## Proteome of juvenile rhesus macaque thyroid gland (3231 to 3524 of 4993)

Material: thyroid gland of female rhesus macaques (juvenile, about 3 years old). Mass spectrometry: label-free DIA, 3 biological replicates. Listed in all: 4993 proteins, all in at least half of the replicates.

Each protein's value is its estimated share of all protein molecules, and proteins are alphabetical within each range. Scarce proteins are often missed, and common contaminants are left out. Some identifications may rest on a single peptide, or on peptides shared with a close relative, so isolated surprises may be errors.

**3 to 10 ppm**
• A0A0H4LDT8 Immunglobulin light chain variable region
• A0A1D5Q1H1
• A0A1D5Q1L5
• A0A1D5Q2D7
• A0A1D5Q2E5
• A0A1D5Q311
• A0A1D5Q3M8
• A0A1D5Q4H9
• A0A1D5Q5H1
• A0A1D5Q7M1
• A0A1D5Q7W8
• A0A1D5Q911
• A0A1D5QDZ5
• A0A1D5QE17
• A0A1D5QGA5
• A0A1D5QIK6
• A0A1D5QKE3
• A0A1D5QM63
• A0A1D5QMJ9
• A0A1D5QP93
• A0A1D5QPP4
• A0A1D5QSP8
• A0A1D5QUA2
• A0A1D5QY08
• A0A1D5QY71
• A0A1D5QYR1
• A0A1D5QZ95
• A0A1D5R0U8
• A0A1D5R143
• A0A1D5R1G4
• A0A1D5R394 Large ribosomal subunit protein bL27m
• A0A1D5RBJ8
• A0A1D5RCH0
• A0A1D5RDJ1
• A0A1D5RG28
• A0A1D5RI85
• A0A1D5RJA5
• A0A1D5RJM0
• AASDHPPT L-aminoadipate-semialdehyde dehydrogenase-phosphopantetheinyl transferase
• ABCB7 Iron-sulfur clusters transporter ABCB7, mitochondrial
• ABHD12 Lysophosphatidylserine lipase ABHD12
• ABI2 Abl interactor 2
• ABRAXAS2 Abraxas 2, BRISC complex subunit
• ACAD10 Acyl-CoA dehydrogenase family member 10 isoform b
• ACP3 acid phosphatase
• ADAM17 Disintegrin and metalloproteinase domain-containing protein 17
• ADIPOQ Adiponectin, C1Q and collagen domain containing
• AGR2 Anterior gradient 2, protein disulphide isomerase family member
• AKT2 non-specific serine/threonine protein kinase
• ALG9 Mannosyltransferase
• ANO10 Anoctamin
• APOC1A Apolipoprotein C-I, acidic form
• ARIH1 E3 ubiquitin-protein ligase ARIH1
• ARL15 ADP-ribosylation factor-like protein 15
• ARL6IP1 ARL6 interacting reticulophagy regulator 1
• ARSK Arylsulfatase K
• ATF6 Activating transcription factor 6
• ATP6V0A1 V-type proton ATPase subunit a
• ATP6V1C1 V-type proton ATPase subunit C
• ATXN2L Ataxin 2 like
• BAG5 BAG family molecular chaperone regulator 5
• C1orf163 Cytochrome c oxidase assembly factor 7
• CBX5 Chromobox 5
• CCDC25 Coiled-coil domain-containing protein 25
• CCDC47 PAT complex subunit CCDC47
• CCNY Cyclin Y
• CD248 Endosialin
• CD55 Complement decay-accelerating factor
• CD93 Complement component C1q receptor
• CDKN1B Cyclin-dependent kinase inhibitor 1B
• CHAMP1 Chromosome alignment-maintaining phosphoprotein 1
• CHERP Calcium homeostasis endoplasmic reticulum protein
• CLSTN1 Beta-catenin-interacting protein 1
• CNNM3 Metal transporter
• COA1 Cytochrome c oxidase assembly factor 1
• COL8A1 Collagen type VIII alpha 1 chain
• COMMD3 COMM domain-containing protein 3
• COMMD7 COMM domain containing 7
• COMMD9 COMM domain containing 9
• COQ5 2-methoxy-6-polyprenyl-1,4-benzoquinol methylase, mitochondrial
• CPT2 Carnitine O-palmitoyltransferase 2, mitochondrial
• CSTF2T Cleavage stimulation factor subunit 2 tau variant
• CYFIP2 Cytoplasmic FMR1-interacting protein
• CYRIB CYFIP related Rac1 interactor B
• DDX19A RNA helicase
• DMAC2L ATP synthase subunit s, mitochondrial
• DOCK7 Dedicator of cytokinesis 7
• DTYMK Thymidylate kinase
• DUSP23 Dual specificity protein phosphatase 23
• DUT Deoxyuridine 5'-triphosphate nucleotidohydrolase
• EGK_00211 Nicotinamide-nucleotide adenylyltransferase
• EGK_00472 Protein 4.1
• EGK_03648 Letm1 RBD domain-containing protein
• EGK_03765 Integrin alpha-7
• EGK_04303 CAP-Gly domain-containing protein
• EGK_05023 EARP and GARP complex-interacting protein 1
• EGK_05339 Polyribonucleotide nucleotidyltransferase 1, mitochondrial
• EGK_06290 RRM domain-containing protein
• EGK_09382 Bis(monoacylglycero)phosphate synthase CLN5
• EGK_09554 EMILIN-2
• EGK_09827 WD repeat-containing protein 18
• EGK_10308 procollagen galactosyltransferase
• EGK_11346 Golgin B1
• EGK_11359 E3 ubiquitin-protein ligase
• EGK_12556 GP-PDE domain-containing protein
• EGK_12814 Copine-2
• EGK_12841 Casein kinase II subunit alpha
• EGK_14674 Small ribosomal subunit protein mS40
• EGK_15363 Receptor-type tyrosine-protein phosphatase kappa
• EGK_16678 Stabilin-1
• EGK_16711 Aminopeptidase
• EGK_17115 Dedicator of cytokinesis protein 2
• EGK_18572 Serine/threonine-protein kinase MRCK beta
• EGK_19345 Protein scribble homolog
• EGK_20100 Shootin-1
• EIF3H Eukaryotic translation initiation factor 3 subunit H
• ENGASE Cytosolic endo-beta-N-acetylglucosaminidase
• EPS8 Epidermal growth factor receptor kinase substrate 8
• ERBB2 Receptor protein-tyrosine kinase
• ERN1 Serine/threonine-protein kinase/endoribonuclease IRE1
• F1D892 Anti-quaternary epitope monoclonal antibody light chain
• F6QUD5
• F6QXH9
• F6REP5
• F6S5A2
• F6TKK7
• F6TS77
• F6TVW3
• F6VE23
• F6W2W2
• F6WIE8
• F6WLR7
• F6WW12
• F6XVG6
• F6ZH99
• F7AGC5
• F7AKV2
• F7AS65
• F7BNM4
• F7C5U8
• F7F3H5
• F7GF55
• F7GKC7
• F7GSN5
• F7H239
• F7H436
• F7H5B5
• F7HQM6
• FAF2 FAS-associated factor 2
• FERMT3 FERM domain containing kindlin 3
• FGL2 Fibroleukin
• FHL3 Four and a half LIM domains protein 3
• FLYWCH2 FLYWCH family member 2
• FSTL1 Follistatin-related protein 1
• FYCO1 FYVE and coiled-coil domain-containing protein 1
• GFM1 Elongation factor G, mitochondrial
• GIMAP8 GTPase IMAP family member 8
• GNAI1 Guanine nucleotide-binding protein G(i) subunit alpha-1
• GSTA4 glutathione transferase
• H9FWY4
• H9H4U1 Ig-like domain-containing protein
• HACL1 2-hydroxyacyl-CoA lyase 1
• HGFAC Hepatocyte growth factor activator serine protease
• HSBP1 Heat shock factor-binding protein 1
• IGFBP5 Insulin-like growth factor-binding protein 5
• IGFBP7 Insulin-like growth factor-binding protein 7
• ISG15 Ubiquitin-like protein ISG15
• ITLN1 Intelectin 1
• LARP1 La ribonucleoprotein 1, translational regulator
• LCLAT1 Lysocardiolipin acyltransferase 1
• LHPP Phospholysine phosphohistidine inorganic pyrophosphate phosphatase
• LMNA Prelamin-A/C
• LMO7 LIM domain 7
• LNPEP Leucyl-cystinyl aminopeptidase
• LOC700936 Gamma-glutamyltranspeptidase 1
• LOC714001 Histone H2B
• LOC720399 3-keto-steroid reductase/17-beta-hydroxysteroid dehydrogenase 7
• LRBA Lipopolysaccharide-responsive and beige-like anchor protein
• MAN1C1 alpha-1,2-Mannosidase
• MAP1S Microtubule-associated protein 1S
• MAPT Microtubule-associated protein
• MASP1 Mannan-binding lectin serine protease 1
• MASP2 Mannan-binding lectin serine protease 2
• MBP Myelin basic protein
• MECR Enoyl-[acyl-carrier-protein] reductase, mitochondrial
• METAP1 Methionine aminopeptidase
• METTL14 N(6)-adenosine-methyltransferase non-catalytic subunit METTL14
• MPO Myeloperoxidase
• MPRIP Myosin phosphatase Rho-interacting protein
• MRE11 Double-strand break repair protein
• MRPL37 Large ribosomal subunit protein mL37
• MRPL40 Large ribosomal subunit protein mL40
• MRPS11 Small ribosomal subunit protein uS11m
• MRPS26 Small ribosomal subunit protein mS26
• MRRF Ribosome-recycling factor, mitochondrial
• MSRB3 Peptide-methionine (R)-S-oxide reductase
• MYCBP MYC binding protein
• MYO5B Unconventional myosin-Vb
• NAPRT Nicotinate phosphoribosyltransferase
• NDRG3 NDRG family member 3
• NDUFA3 NADH dehydrogenase [ubiquinone] 1 alpha subcomplex subunit 3
• NIF3L1 NIF3-like protein 1
• NISCH Nischarin
• NUDT16L1 Tudor-interacting repair regulator protein
• NUDT9 ADP-ribose pyrophosphatase, mitochondrial
• NUP43 Nucleoporin 43
• NUP85 Nuclear pore complex protein Nup85
• OAS2 2'-5' oligoadenylate synthase
• P2RX4 P2X purinoceptor
• PACS1 Phosphofurin acidic cluster sorting protein 1
• PALS2 MAGUK p55 subfamily member 6
• PCYT1A choline-phosphate cytidylyltransferase
• PDE12 2',5'-phosphodiesterase 12
• PEX19 Peroxisomal biogenesis factor 19
• PFDN4 Prefoldin subunit 4
• PGAP1 GPI inositol-deacylase
• PIP4K2A Phosphatidylinositol 5-phosphate 4-kinase type-2 alpha
• PLD2 Phospholipase
• PLIN4 Perilipin 4
• PLPP1 Phospholipid phosphatase 1
• POLDIP3 Polymerase delta-interacting protein 3
• PPBP C-X-C motif chemokine
• PPFIA1 PTPRF interacting protein alpha 1
• PPP1R2 Protein phosphatase 1 regulatory inhibitor subunit 2
• PPP2R5A Serine/threonine-protein phosphatase 2A 56 kDa regulatory subunit
• PPP4C Serine/threonine-protein phosphatase
• PPP6C Serine/threonine-protein phosphatase
• PRKACB cAMP-dependent protein kinase
• PRPF3 U4/U6 small nuclear ribonucleoprotein Prp3
• PRPF31 U4/U6 small nuclear ribonucleoprotein Prp31
• PRPF38A Pre-mRNA-splicing factor 38A
• PRPF4 U4/U6 small nuclear ribonucleoprotein Prp4
• PRPS2 Ribose-phosphate pyrophosphokinase 2
• PSMB9 Proteasome subunit beta
• PTPRM protein-tyrosine-phosphatase
• QKI KH domain-containing RNA-binding protein QKI
• QTRT1 Queuine tRNA-ribosyltransferase catalytic subunit 1
• RAB3GAP2 RAB3 GTPase activating non-catalytic protein subunit 2
• RAB8A small monomeric GTPase
• RBM17 Splicing factor 45
• RBMS1 RNA binding motif single stranded interacting protein 1
• REEP6 Receptor expression-enhancing protein
• REXO2 Oligoribonuclease, mitochondrial
• RNASE4 Ribonuclease 4
• RNPEPL1 Arginyl aminopeptidase like 1
• RTN4IP1 NAD(P)H oxidoreductase RTN4IP1, mitochondrial
• S100A9 Protein S100
• SARS2 Serine--tRNA ligase, mitochondrial
• SBF1 SET binding factor 1
• SEC24A SEC24 homolog A, COPII coat complex component
• SENP7 SUMO specific peptidase 7
• SFXN2 Sidoreflexin
• SH3GLB1 Endophilin-B1
• SH3KBP1 SH3 domain-containing kinase-binding protein 1
• SH3PXD2A SH3 and PX domain-containing protein 2B
• SLC41A1 Ras-related protein Rab
• SLC44A1 Choline transporter-like protein
• SMU1 WD40 repeat-containing protein SMU1
• SNW1 SNW domain-containing protein 1
• SON Protein SON isoform F
• SPTB Spectrin beta chain
• SRPRA Signal recognition particle receptor subunit alpha
• SRRM1 Serine and arginine repetitive matrix 1
• SSPN Sarcospan
• STAMBP STAM-binding protein
• STK26 Serine/threonine-protein kinase 26
• STRN3 Striatin-3
• TBC1D17 TBC1 domain family member 17
• TBC1D5 TBC1 domain family member 5
• TCOF1 Treacle ribosome biosis factor 1
• TGOLN2 Trans-golgi network protein 2
• THEM4 Acyl-coenzyme A thioesterase THEM4
• THUMPD1 THUMP domain-containing protein 1
• TIMM44 Mitochondrial import inner membrane translocase subunit TIM44
• TMX2 Thioredoxin-related transmembrane protein 2
• TNPO2 Transportin 2
• TNS3 Tensin 3
• TP53I11 Tumor protein p53-inducible protein 11
• TPK1 Thiamine pyrophosphokinase
• TPMT Thiopurine S-methyltransferase
• TPP2 Tripeptidyl-peptidase 2
• TRIOBP TRIO and F-actin binding protein
• TSG101 Tumor susceptibility 101
• UBAP2L Ubiquitin associated protein 2 like
• UBE2F Ubiquitin conjugating enzyme E2 F (putative)
• UFL1 E3 UFM1-protein ligase 1
• USP47 Ubiquitin carboxyl-terminal hydrolase 47
• VANGL1 Vang-like protein
• VAV2 Guanine nucleotide exchange factor VAV2
• VPS28 Vacuolar protein sorting-associated protein 28 homolog
• VTI1B Vesicle transport through interaction with t-SNAREs 1B
• WASH1 WAS protein family homolog 1
• WASHC5 WASH complex subunit 5
• WDR11 WD repeat-containing protein 11